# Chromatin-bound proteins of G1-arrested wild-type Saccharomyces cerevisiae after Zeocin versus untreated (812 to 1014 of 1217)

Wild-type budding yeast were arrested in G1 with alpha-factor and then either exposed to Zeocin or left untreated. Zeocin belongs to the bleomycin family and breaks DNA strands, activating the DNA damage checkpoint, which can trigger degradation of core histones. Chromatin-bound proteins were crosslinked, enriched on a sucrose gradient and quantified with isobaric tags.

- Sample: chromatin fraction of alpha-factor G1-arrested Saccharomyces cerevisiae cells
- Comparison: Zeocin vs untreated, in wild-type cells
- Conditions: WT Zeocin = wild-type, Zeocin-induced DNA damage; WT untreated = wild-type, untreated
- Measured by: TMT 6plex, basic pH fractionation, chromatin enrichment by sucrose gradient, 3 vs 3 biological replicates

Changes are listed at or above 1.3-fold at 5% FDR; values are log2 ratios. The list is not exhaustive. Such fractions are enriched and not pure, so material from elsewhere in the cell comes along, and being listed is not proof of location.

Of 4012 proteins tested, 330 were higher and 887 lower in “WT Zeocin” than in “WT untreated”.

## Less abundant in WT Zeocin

| Gene | Description | Log2 ratio | Replicates agreeing | q |
| --- | --- | --- | --- | --- |
| BRX1 | Ribosome biogenesis protein BRX1 | -0.7 | 3/3 | 7e-05 |
| TGL1 | Sterol esterase TGL1 | -0.7 | 3/3 | 0.0001 |
| CDC24 | Cell division control protein 24 | -0.7 | 3/3 | 0.0003 |
| DOT6 | Transcriptional regulatory protein DOT6 | -0.7 | 3/3 | 0.001 |
| GCR1 | Glycolytic genes transcriptional activator GCR1 | -0.7 | 3/3 | 0.0007 |
| MRC1 | Mediator of replication checkpoint protein 1 | -0.7 | 3/3 | 6e-05 |
| PRP46 | Pre-mRNA-splicing factor PRP46 | -0.7 | 3/3 | 0.0009 |
| ARG81 | Arginine metabolism regulation protein II | -0.7 | 3/3 | 5e-05 |
| ORC3 | Origin recognition complex subunit 3 | -0.7 | 3/3 | 0.001 |
| STB4 | Probable transcriptional regulatory protein STB4 | -0.7 | 3/3 | 0.0006 |
| CDS1 | Phosphatidate cytidylyltransferase | -0.7 | 3/3 | 0.0003 |
| YKU70 | ATP-dependent DNA helicase II subunit 1 | -0.7 | 3/3 | 4e-05 |
| EUC1 | Transcription factor-like protein EUC1 | -0.7 | 3/3 | 0.0004 |
| RRG9 | Required for respiratory growth protein 9, mitochondrial | -0.7 | 3/3 | 0.001 |
| HXT2 | High-affinity glucose transporter HXT2 | -0.7 | 3/3 | 0.0008 |
| TY2B-DR1 | Transposon Ty2-DR1 Gag-Pol polyprotein | -0.7 | 3/3 | 0.002 |
| FKH1 | Fork head protein homolog 1 | -0.7 | 3/3 | 0.0008 |
| CET1 | mRNA-capping enzyme subunit beta | -0.7 | 3/3 | 3e-05 |
| ASG1 | Activator of stress genes 1 | -0.7 | 3/3 | 4e-05 |
| INO2 | Protein INO2 | -0.7 | 3/3 | 0.0002 |
| PZF1 | Transcription factor IIIA | -0.7 | 3/3 | 0.003 |
| SPT6 | Transcription elongation factor SPT6 | -0.7 | 3/3 | 7e-05 |
| YCR043C | Uncharacterized protein YCR043C | -0.7 | 3/3 | 0.0006 |
| AHC1 | Protein AHC1 | -0.7 | 3/3 | 0.0003 |
| NOP16 | Nucleolar protein 16 | -0.7 | 3/3 | 0.0002 |
| CHL4 | Inner kinetochore subunit CHL4 | -0.7 | 3/3 | 7e-05 |
| SFP1 | Transcription factor SFP1 | -0.7 | 3/3 | 0.002 |
| EMC1 | ER membrane protein complex subunit 1 | -0.7 | 3/3 | 8e-05 |
| FRE1 | Ferric/cupric reductase transmembrane component 1 | -0.7 | 3/3 | 0.0002 |
| SOP4 | Protein SOP4 | -0.7 | 3/3 | 0.0004 |
| NGG1 | SAGA complex subunit NGG1 | -0.7 | 3/3 | 0.003 |
| UTR2 | Congo red hypersensitive protein 2 | -0.7 | 3/3 | 0.004 |
| GIC2 | GTPase-interacting component 2 | -0.7 | 3/3 | 0.002 |
| TY2B-OR2 | Transposon Ty2-OR2 Gag-Pol polyprotein | -0.7 | 3/3 | 9e-05 |
| SUA7 | Transcription initiation factor IIB | -0.7 | 3/3 | 3e-05 |
| BUB2 | Mitotic check point protein BUB2 | -0.7 | 3/3 | 0.0005 |
| THO2 | THO complex subunit 2 | -0.7 | 3/3 | 0.0001 |
| YDR249C | Uncharacterized protein YDR249C | -0.7 | 3/3 | 0.0003 |
| GCN5 | Histone acetyltransferase GCN5 | -0.7 | 3/3 | 0.001 |
| EMC4 | ER membrane protein complex subunit 4 | -0.7 | 3/3 | 7e-05 |
| CSE4 | Histone H3-like centromeric protein CSE4 | -0.7 | 3/3 | 0.0001 |
| SBH1 | Protein transport protein SBH1 | -0.7 | 3/3 | 0.0009 |
| ERB1 | Ribosome biogenesis protein ERB1 | -0.7 | 3/3 | 0.0003 |
| RLP7 | Ribosome biogenesis protein RLP7 | -0.7 | 3/3 | 4e-05 |
| SEC66 | Translocation protein SEC66 | -0.7 | 3/3 | 5e-05 |
| RLF2 | Chromatin assembly factor 1 subunit A | -0.7 | 3/3 | 0.0001 |
| NUP192 | Nucleoporin NUP192 | -0.7 | 3/3 | 4e-05 |
| OST2 | Dolichyl-diphosphooligosaccharide--protein glycosyltransferase subunit OST2 | -0.7 | 3/3 | 0.0009 |
| DBP6 | ATP-dependent RNA helicase DBP6 | -0.7 | 3/3 | 6e-05 |
| HOS4 | Protein HOS4 | -0.7 | 3/3 | 0.006 |
| TGL3 | Triacylglycerol lipase 3 | -0.7 | 3/3 | 0.0001 |
| ENV11 | Late endosome and vacuole interface protein 11 | -0.7 | 3/3 | 0.0001 |
| AFR1 | Protein AFR1 | -0.7 | 3/3 | 0.004 |
| SNT1 | Probable DNA-binding protein SNT1 | -0.7 | 3/3 | 0.001 |
| SPP41 | Protein SPP41 | -0.7 | 3/3 | 0.0002 |
| SOK2 | Protein SOK2 | -0.7 | 3/3 | 0.0001 |
| MPS3 | Spindle pole body assembly component MPS3 | -0.7 | 3/3 | 0.0001 |
| LDO45 | Lipid droplet organization protein LDO45 | -0.7 | 3/3 | 0.0006 |
| MPS2 | Monopolar spindle protein 2 | -0.7 | 3/3 | 0.003 |
| NSI1 | RNA polymerase I termination factor | -0.7 | 3/3 | 0.0003 |
| SLX5 | E3 ubiquitin-protein ligase complex SLX5-SLX8 subunit SLX5 | -0.7 | 3/3 | 6e-05 |
| YPR114W | Uncharacterized TLC domain-containing protein YPR114W | -0.7 | 3/3 | 0.001 |
| MTC4 | Maintenance of telomere capping protein 4 | -0.7 | 3/3 | 0.001 |
| DSN1 | Kinetochore-associated protein DSN1 | -0.7 | 3/3 | 0.004 |
| YAP1 | AP-1-like transcription factor YAP1 | -0.7 | 3/3 | 0.006 |
| DBP8 | ATP-dependent RNA helicase DBP8 | -0.7 | 3/3 | 0.0007 |
| MRH1 | Protein MRH1 | -0.7 | 3/3 | 0.0007 |
| ORC6 | Origin recognition complex subunit 6 | -0.7 | 3/3 | 0.002 |
| MUP1 | High-affinity methionine permease | -0.7 | 3/3 | 0.03 |
| PEA2 | Protein PEA2 | -0.7 | 3/3 | 0.0005 |
| YHC1 | U1 small nuclear ribonucleoprotein C | -0.7 | 3/3 | 5e-05 |
| PHS1 | Very-long-chain (3R)-3-hydroxyacyl-CoA dehydratase PHS1 | -0.6 | 3/3 | 0.003 |
| SSO1 | Protein SSO1 | -0.6 | 3/3 | 0.003 |
| RAD16 | DNA repair protein RAD16 | -0.6 | 3/3 | 0.0001 |
| MYO2 | Myosin-2 | -0.6 | 3/3 | 0.0004 |
| PDR1 | Transcription factor PDR1 | -0.6 | 3/3 | 0.0005 |
| TPO3 | Polyamine transporter 3 | -0.6 | 3/3 | 0.0001 |
| HMG1 | 3-hydroxy-3-methylglutaryl-coenzyme A reductase 1 | -0.6 | 3/3 | 4e-05 |
| KIN28 | Serine/threonine-protein kinase KIN28 | -0.6 | 3/3 | 0.004 |
| MUS81 | Crossover junction endonuclease MUS81 | -0.6 | 3/3 | 0.0006 |
| FLC3 | Putative flavin carrier protein 3 | -0.6 | 3/3 | 0.0009 |
| WBP1 | Dolichyl-diphosphooligosaccharide--protein glycosyltransferase subunit WBP1 | -0.6 | 3/3 | 6e-05 |
| TRK1 | High-affinity potassium transport protein | -0.6 | 3/3 | 0.006 |
| ORC1 | Origin recognition complex subunit 1 | -0.6 | 3/3 | 0.001 |
| OST6 | Dolichyl-diphosphooligosaccharide--protein glycosyltransferase subunit OST6 | -0.6 | 3/3 | 0.002 |
| SPN1 | Transcription factor SPN1 | -0.6 | 3/3 | 3e-05 |
| YAP7 | AP-1-like transcription factor YAP7 | -0.6 | 3/3 | 0.007 |
| PIS1 | CDP-diacylglycerol--inositol 3-phosphatidyltransferase | -0.6 | 3/3 | 0.001 |
| GUP1 | Membrane-bound O-acyltransferase GUP1 | -0.6 | 3/3 | 0.007 |
| RAS1 | Ras-like protein 1 | -0.6 | 3/3 | 0.0005 |
| SRS2 | ATP-dependent DNA helicase SRS2 | -0.6 | 3/3 | 0.0003 |
| MGT1 | Methylated-DNA--protein-cysteine methyltransferase | -0.6 | 3/3 | 0.0006 |
| CDH1 | APC/C activator protein CDH1 | -0.6 | 3/3 | 0.0001 |
| BAS1 | Myb-like DNA-binding protein BAS1 | -0.6 | 3/3 | 0.001 |
| YCP4 | Flavoprotein-like protein YCP4 | -0.6 | 3/3 | 0.02 |
| ADA2 | SAGA complex subunit ADA2 | -0.6 | 3/3 | 0.0007 |
| HEH2 | Inner nuclear membrane protein HEH2 | -0.6 | 3/3 | 0.0004 |
| SBH2 | Protein transport protein SBH2 | -0.6 | 3/3 | 0.005 |
| ECM33 | Cell wall protein ECM33 | -0.6 | 3/3 | 0.005 |
| MUM2 | Protein MUM2 | -0.6 | 3/3 | 0.002 |
| MDJ1 | DnaJ homolog 1, mitochondrial | -0.6 | 3/3 | 0.01 |
| PHO3 | Constitutive acid phosphatase | -0.6 | 3/3 | 0.01 |
| REP2 | Partitioning protein REP2 | -0.6 | 3/3 | 4e-05 |
| HXT4 | Low-affinity glucose transporter HXT4 | -0.6 | 3/3 | 0.002 |
| FMN1 | Riboflavin kinase | -0.6 | 3/3 | 0.001 |
| RCO1 | Transcriptional regulatory protein RCO1 | -0.6 | 3/3 | 0.02 |
| SCW4 | Probable family 17 glucosidase SCW4 | -0.6 | 3/3 | 0.0002 |
| SNF7 | Vacuolar-sorting protein SNF7 | -0.6 | 3/3 | 0.002 |
| PHO88 | SRP-independent targeting protein 3 | -0.6 | 3/3 | 0.003 |
| SIN3 | Transcriptional regulatory protein SIN3 | -0.6 | 3/3 | 0.0008 |
| RPL29 | Large ribosomal subunit protein eL29 | -0.6 | 3/3 | 0.001 |
| HOC1 | Putative glycosyltransferase HOC1 | -0.6 | 3/3 | 0.04 |
| YRF1-7 | Y' element ATP-dependent helicase protein 1 copy 7 | -0.6 | 3/3 | 0.0002 |
| ELA1 | Elongin-A | -0.6 | 3/3 | 0.02 |
| EMC5 | ER membrane protein complex subunit 5 | -0.6 | 3/3 | 0.001 |
| SLK19 | Kinetochore protein SLK19 | -0.6 | 3/3 | 0.0004 |
| MIC60 | MICOS complex subunit MIC60 | -0.6 | 3/3 | 0.001 |
| ASK10 | Activator of SKN7 protein 10 | -0.6 | 3/3 | 0.0007 |
| SGF29 | SAGA complex subunit SGF29 | -0.6 | 3/3 | 0.004 |
| MPS1 | Serine/threonine-protein kinase MPS1 | -0.6 | 3/3 | 0.002 |
| NOP15 | Ribosome biogenesis protein 15 | -0.6 | 3/3 | 8e-05 |
| UGA3 | Transcriptional activator protein UGA3 | -0.6 | 3/3 | 0.0005 |
| MMP1 | S-methylmethionine permease 1 | -0.6 | 3/3 | 0.0003 |
| CAT2 | Carnitine O-acetyltransferase, mitochondrial | -0.6 | 3/3 | 0.005 |
| SPT7 | SAGA complex subunit SPT7 | -0.6 | 3/3 | 0.001 |
| APJ1 | J domain-containing protein APJ1 | -0.6 | 3/3 | 4e-05 |
| PRP19 | Pre-mRNA-processing factor 19 | -0.6 | 3/3 | 0.0002 |
| YRO2 | Protein YRO2 | -0.6 | 3/3 | 0.0002 |
| CMS1 | Protein CMS1 | -0.6 | 3/3 | 0.006 |
| AAD6 | Putative aryl-alcohol dehydrogenase AAD6 | -0.6 | 3/3 | 0.003 |
| ENA5 | Sodium/potassium exporting P-type ATPase 5 | -0.6 | 3/3 | 0.0003 |
| SEC63 | Protein translocation protein SEC63 | -0.6 | 3/3 | 0.0005 |
| OLE1 | Acyl-CoA desaturase 1 | -0.6 | 3/3 | 0.0001 |
| ESF1 | Pre-rRNA-processing protein ESF1 | -0.6 | 3/3 | 0.0001 |
| MFG1 | Morphogenetic regulator of filamentous growth protein 1 | -0.6 | 3/3 | 0.0002 |
| SNP1 | U1 small nuclear ribonucleoprotein 70 kDa homolog | -0.6 | 3/3 | 0.001 |
| SMD1 | Small nuclear ribonucleoprotein Sm D1 | -0.6 | 3/3 | 0.02 |
| MAD1 | Spindle assembly checkpoint component MAD1 | -0.6 | 3/3 | 0.0001 |
| NUP84 | Nucleoporin NUP84 | -0.6 | 3/3 | 7e-05 |
| TDA1 | Serine/threonine-protein kinase TDA1 | -0.6 | 3/3 | 0.003 |
| MCM16 | Inner kinetochore subunit MCM16 | -0.6 | 3/3 | 0.007 |
| RPL4B | Large ribosomal subunit protein uL4B | -0.6 | 3/3 | 0.01 |
| FLC2 | Flavin carrier protein 2 | -0.6 | 3/3 | 0.001 |
| NUP82 | Nucleoporin NUP82 | -0.6 | 3/3 | 5e-05 |
| HIR1 | Protein HIR1 | -0.6 | 3/3 | 0.001 |
| YMR295C | Uncharacterized protein YMR295C | -0.6 | 3/3 | 0.009 |
| SFK1 | Protein SFK1 | -0.6 | 3/3 | 0.02 |
| YEL025C | Uncharacterized protein YEL025C | -0.6 | 3/3 | 0.0003 |
| RAD34 | DNA repair protein RAD34 | -0.6 | 3/3 | 0.005 |
| BIT61 | Target of rapamycin complex 2 subunit BIT61 | -0.6 | 3/3 | 0.003 |
| RRP6 | Exosome complex exonuclease RRP6 | -0.6 | 3/3 | 5e-05 |
| INO1 | Inositol-3-phosphate synthase | -0.6 | 3/3 | 0.001 |
| MMT2 | Mitochondrial metal transporter 2 | -0.6 | 3/3 | 0.007 |
| ORC5 | Origin recognition complex subunit 5 | -0.6 | 3/3 | 0.0008 |
| MNR2 | Manganese resistance protein MNR2 | -0.6 | 3/3 | 0.001 |
| TY1B-PR1 | Transposon Ty1-PR1 Gag-Pol polyprotein | -0.6 | 3/3 | 0.0001 |
| TNA1 | High-affinity nicotinic acid transporter | -0.6 | 3/3 | 0.002 |
| VAC17 | vacuole-related protein 17 | -0.6 | 3/3 | 0.002 |
| EOS1 | N-glycosylation protein EOS1 | -0.6 | 3/3 | 0.0008 |
| PAL1 | Protein PAL1 | -0.6 | 3/3 | 0.0004 |
| UTP25 | U3 small nucleolar RNA-associated protein 25 | -0.6 | 3/3 | 4e-05 |
| NOP4 | Nucleolar protein 4 | -0.6 | 3/3 | 0.0001 |
| CDC26 | Anaphase-promoting complex subunit CDC26 | -0.6 | 3/3 | 0.004 |
| TY1B-MR1 | Transposon Ty1-MR1 Gag-Pol polyprotein | -0.6 | 3/3 | 0.003 |
| RPB11 | DNA-directed RNA polymerase II subunit RPB11 | -0.6 | 3/3 | 0.01 |
| CDC16 | Anaphase-promoting complex subunit CDC16 | -0.6 | 3/3 | 0.0003 |
| HAS1 | ATP-dependent RNA helicase HAS1 | -0.6 | 3/3 | 0.0002 |
| DEP1 | Transcriptional regulatory protein DEP1 | -0.6 | 3/3 | 0.003 |
| PEP4 | Saccharopepsin | -0.6 | 3/3 | 0.04 |
| CHA4 | Activatory protein CHA4 | -0.6 | 3/3 | 0.0002 |
| ADR1 | Regulatory protein ADR1 | -0.6 | 3/3 | 0.003 |
| PET309 | Mitochondrial COX1 translation regulator PET309 | -0.6 | 3/3 | 0.0003 |
| GIP4 | GLC7-interacting protein 4 | -0.6 | 3/3 | 0.0001 |
| RRP46 | Exosome complex component RRP46 | -0.6 | 3/3 | 0.008 |
| PHO4 | Phosphate system positive regulatory protein PHO4 | -0.6 | 3/3 | 0.02 |
| SLA1 | Actin cytoskeleton-regulatory complex protein SLA1 | -0.5 | 3/3 | 0.001 |
| MIG1 | Regulatory protein MIG1 | -0.5 | 3/3 | 0.001 |
| RAD59 | DNA repair protein RAD59 | -0.5 | 3/3 | 0.03 |
| MSI1 | Histone-binding protein MSI1 | -0.5 | 3/3 | 0.0006 |
| DSE1 | Protein DSE1 | -0.5 | 3/3 | 0.0004 |
| TCB3 | Tricalbin-3 | -0.5 | 3/3 | 0.0004 |
| ERP4 | Protein ERP4 | -0.5 | 3/3 | 0.003 |
| AFT2 | Iron-regulated transcriptional activator AFT2 | -0.5 | 3/3 | 0.03 |
| SPC29 | Spindle pole component 29 | -0.5 | 3/3 | 0.001 |
| VBA4 | Vacuolar basic amino acid transporter 4 | -0.5 | 3/3 | 0.003 |
| YOL036W | Uncharacterized protein YOL036W | -0.5 | 3/3 | 0.02 |
| PNO1 | Pre-rRNA-processing protein PNO1 | -0.5 | 3/3 | 0.0005 |
| YBL036C | Pyridoxal phosphate homeostasis protein | -0.5 | 3/3 | 0.007 |
| SWC7 | SWR1-complex protein 7 | -0.5 | 3/3 | 0.04 |
| PUT3 | Proline utilization trans-activator | -0.5 | 3/3 | 0.0004 |
| MTF2 | Mitochondrial translation factor 2 | -0.5 | 3/3 | 0.002 |
| MATALPHA2 | Mating-type protein ALPHA2 | -0.5 | 3/3 | 0.006 |
| HAL9 | Halotolerance protein 9 | -0.5 | 3/3 | 0.0001 |
| YTM1 | Ribosome biogenesis protein YTM1 | -0.5 | 3/3 | 0.0001 |
| ECM5 | Protein ECM5 | -0.5 | 3/3 | 0.0008 |
| SNU66 | 66 kDa U4/U6.U5 small nuclear ribonucleoprotein component | -0.5 | 3/3 | 0.0001 |
| NOP19 | Nucleolar protein 19 | -0.5 | 3/3 | 0.001 |
| EMA19 | Efficient mitochondria targeting-associated protein 19 | -0.5 | 3/3 | 0.004 |
| ANP1 | Mannan polymerase II complex ANP1 subunit | -0.5 | 3/3 | 0.0002 |
| NPR3 | Nitrogen permease regulator 3 | -0.5 | 3/3 | 0.006 |
| TDH1 | Glyceraldehyde-3-phosphate dehydrogenase 1 | -0.5 | 3/3 | 0.01 |
| SNU56 | 56 kDa U1 small nuclear ribonucleoprotein component | -0.5 | 3/3 | 0.0006 |
| MUD1 | U1 small nuclear ribonucleoprotein A | -0.5 | 3/3 | 0.002 |